Lipid species in unstimulated mouse bone marrow-derived macrophages, 24 h after a medium change [1-309 of 618]

Bone marrow cells from C57BL/6J mice were differentiated into macrophages in culture. They were then given fresh medium with 5% fetal bovine serum and no stimulus, and collected 24 h later. Lipids were extracted and quantified by direct-infusion targeted mass spectrometry, which covers phosphatidylcholines, phosphatidylethanolamines including ether and plasmalogen forms, lysophospholipids, sphingomyelins, ceramides, hexosylceramides, free fatty acids, diacylglycerols, triacylglycerols and cholesteryl esters. Free cholesterol, phosphatidylinositols and phosphatidylserines are not part of this panel.

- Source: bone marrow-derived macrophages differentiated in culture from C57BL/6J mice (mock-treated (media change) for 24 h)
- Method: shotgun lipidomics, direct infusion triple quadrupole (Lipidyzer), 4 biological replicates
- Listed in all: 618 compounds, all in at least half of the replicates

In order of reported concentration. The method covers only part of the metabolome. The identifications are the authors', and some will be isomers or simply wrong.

PC 16:0/18:1; SM 18:1;O2/16:0; SM 18:1;O2/24:1; PC 16:0/16:1; PC 18:1/18:1; PE P-16:0/20:4; SM 18:1;O2/24:0; SM 18:1;O2/22:0; PC 18:0/18:1; PC 18:1/16:1; PE 18:0/20:4; FA 16:0; PC 16:0/20:4; PC 16:0/16:0; PE 18:0/18:1; PE P-16:0/18:1; PC 16:0/18:2; PE P-16:0/22:6; PE P-18:0/20:4; PE P-16:0/22:4; PE P-18:1/20:4; PE 18:1/18:1; FA 18:0; PC 16:0/14:0; PE 16:0/18:1; PE P-16:0/20:3; FA 18:1; PC 18:1/20:4.
PC 18:1/18:2; PC 14:0/18:1; PE 18:1/20:4; PE P-18:1/16:0; PC 16:0/20:3; PE P-16:0/22:5: detected in 2 of 4; SM 18:1;O2/18:0; PE 18:0/22:6; PE 18:0/20:3; PC 18:0/20:4; PC 18:0/16:1; PE 16:0/20:4; HexCer with a 24:0 acyl chain; PE P-18:0/18:1; PC 16:0/22:5; SM 18:1;O2/22:1; PC 18:0/18:2; PE P-18:1/22:6; PC 16:0/18:0; PE P-18:1/18:1; PE P-18:0/22:6; PC 16:0/22:6; SM 18:1;O2/20:0; PE 18:0/18:2; PE 18:0/22:4; HexCer with a 22:0 acyl chain; PE 18:1/22:6; PC 16:0/22:4.
PC 18:1/20:3; Cer 18:1;O2/24:0; PE P-18:0/22:4; PE P-16:0/18:2; PE P-16:0/20:1; PE 18:1/20:3; PE 18:1/18:2; PC 14:0/16:1; PE P-18:0/20:3; FA 20:4; PE 16:0/22:6; FA 14:0; PE 18:1/16:1; PE 18:0/22:5: detected in 2 of 4; PC 15:0/18:1; PE P-16:0/20:2; PC 18:1/22:6; LPC 16:0; PE P-18:1/20:3; PE P-18:1/22:4; PC 18:1/22:5; PC 18:0/14:0; PE P-18:0/16:0; PC 18:0/20:3; HexCer 18:1;O2/16:0; PE O-16:0/20:4; Cer 18:1;O2/24:1; PC 16:0/20:2.
PE P-16:0/16:0; HexCer with a 24:1 acyl chain; PE 16:0/16:1; PE O-18:0/20:4; PE P-18:0/22:5: detected in 2 of 4; PE 16:0/20:3; PC 18:2/16:1; FA 16:1; FA 15:0; PE 16:0/18:2; TG 16:0_34:1; PC 16:0/20:1; PC 15:0/16:1; LPE 18:0; PE 16:0/22:4; PE 18:1/22:4; PE P-16:0/16:1; FA 17:0; PE P-18:0/18:2; PE O-16:0/18:1; FA 18:2; PE O-18:0/18:1; PC 18:1/22:4; PC 18:0/22:5; PE P-18:1/22:5: detected in 2 of 4; LPC 18:1; TG 18:1_34:1; PC 18:0/22:6.
PE 18:0/18:0; PC 18:1/20:2; Cer 18:1;O2/22:0; PE 17:0/18:1; PC 17:0/18:1; LPE 18:1; DG 16:0_18:1; PE P-18:1/18:2; FA 22:5; PE P-18:1/16:1; FA 20:1; SM 18:1;O2/14:0; PE 18:1/22:5: detected in 2 of 4; PE O-16:0/22:4; PE 16:0/22:5: detected in 2 of 4; PE P-18:0/16:1; Cer 18:1;O2/16:0; TG 16:0_32:0; TG 18:1_32:0; PC 18:1/20:1; TG 16:0_34:0; PC 18:0/22:4; PC 17:0/16:1; PC 14:0/20:4; PE 18:2/16:1; PE O-16:0/22:6; FA 20:3; PC 18:0/18:0.
PC 14:0/14:0; PE 18:0/20:2; PE 18:0/16:1; PE 17:0/20:4; PE P-16:0/22:1; FA 22:0; FA 22:4; PC 14:0/18:2; LPC 18:0; PC 16:0/20:5; FA 24:1; TG 18:0_34:1; FA 22:6; PE 18:1/20:2; DG 16:0_16:0; TG 18:1_34:0; PE O-18:0/22:6; TG 16:0_36:1; PC 18:2/20:4; PE P-18:0/20:1; PE P-16:0/20:5: detected in 2 of 4; FA 24:0; PC 16:0/18:3; PE O-16:0/20:3; PE P-18:0/20:2; PE O-16:0/22:5: detected in 2 of 4; TG 16:0_36:2; PE P-16:0/22:2.
TG 18:0_32:0; LPE 16:0; PE P-16:0/18:0; PE O-18:0/20:3; DG 18:1_20:4: detected in 3 of 4; FA 20:2; PE P-18:1/20:1; DG 16:0_18:0; PE P-18:1/20:2; PE 15:0/18:1; FA 22:1; PC 18:0/20:2; FA 20:0; PE O-18:0/22:4; PE O-18:0/16:0; SM 18:1;O2/26:1; TG 16:0_32:1; DG 18:1_18:1; TG 18:1_36:1; HexCer 18:1;O2/20:0; PE 18:2/20:4; PC 20:0/18:1; PC 18:1/18:3; PE 18:1/20:1; PE 16:0/20:2; TG 18:1_32:1; TG 18:1_36:2; PC 14:0/20:3.
PE 18:0/16:0; PE O-16:0/20:1; PC 18:1/20:5; TG 18:0_34:0; DG 16:0_20:4: detected in 3 of 4; FA 20:5; FA 14:1; PE 14:0/18:1; PE 18:0/20:1; PC 14:0/22:5; PC 16:0/14:1; PC 17:0/20:4; SM 18:1;O2/20:1; PE 18:0/15:0; PE O-16:0/16:0; PE 18:0/17:0; TG 16:1_34:1; PE O-18:0/22:5: detected in 2 of 4; PE 17:0/22:5; CE 18:1; PC 18:0/20:1; PE O-18:0/18:2; PE 16:0/20:1; PE 18:0/20:5: detected in 2 of 4; CE 16:0; SM 18:1;O2/18:1; PE P-16:1/18:1; PC 14:0/20:1.
TG 16:0_34:2; HexCer 18:1;O2/18:0; PE 16:0/16:0; PC 14:0/22:4: detected in 3 of 4; PE O-18:0/16:1; PE P-16:0/18:3; LPC 16:1; PC 18:0/20:0; PC 18:2/20:3; PC 18:2/18:2; PE P-18:0/18:0; DG 16:0_16:1; PC 18:1/14:1; PC 18:0/20:5; PE 18:1/14:1; PC 12:0/18:1; PE P-18:0/20:5: detected in 2 of 4; PE O-16:0/20:2; TG 18:0_32:1; TG 18:0_36:1; PC 18:0/12:0; SM 18:1;O2/26:0; DG 18:0_18:1; PE P-18:1/18:0; TG 18:0_36:2; PE 18:2/22:6; HexCer with a 22:1 acyl chain; PC 15:0/20:4: detected in 3 of 4.
DG 14:0_16:0; PE O-16:0/18:2; TG 16:1_32:0; PE 17:0/22:6; TG 18:1_34:2; PE P-18:1/20:5: detected in 2 of 4; TG 16:1_34:0; TG 16:0_30:0; TG 16:0_33:1; PC 17:0/18:2; PE 17:0/16:1; PC 16:0/12:0; PE 17:0/22:4; PE P-18:2/20:4; PC 15:0/18:2; Cer 18:0;O2/24:0; PC 18:2/22:5: detected in 3 of 4; TG 16:0_36:0; PE 17:0/20:3; PE P-18:0/22:1; PE 16:0/17:0; FA 18:3; Cer 18:0;O2/24:1; PE 18:0/18:3; TG 18:1_30:0; TG 14:0_34:1; PC 18:0/18:3; PC 14:0/20:2.
PC 18:2/20:1; DG 18:1_22:4: detected in 3 of 4; TG 16:0_33:0; PC 20:0/16:1; DG 16:1_18:1; LPE 20:4; TG 16:0_35:1; PE P-18:1/22:1; PE 17:0/18:2; PC 14:0/22:6: detected in 2 of 4; PE 18:1/20:5: detected in 2 of 4; CE 20:4; PE 15:0/22:5; PE 16:0/15:0; PE 18:2/18:2; TG 18:1_33:1; FA 22:2; DG 18:1_18:2; PE O-16:0/16:1; TG 16:1_36:1; TG 18:1_36:0; PE P-18:0/22:2; PC 16:0/22:1; CE 18:2; CE 16:1; TG 18:0_34:2; PE O-18:0/20:2; PE O-18:0/20:1.
TG 14:0_32:0.

Palmitoyl-oleoyl phosphatidylcholine and several sphingomyelins lead the list. Arachidonate-containing ethanolamine plasmalogens such as PE P-16:0/20:4 are also prominent, in keeping with the large arachidonate stores of macrophages. Triacylglycerols and cholesteryl esters rank low in these resting cells.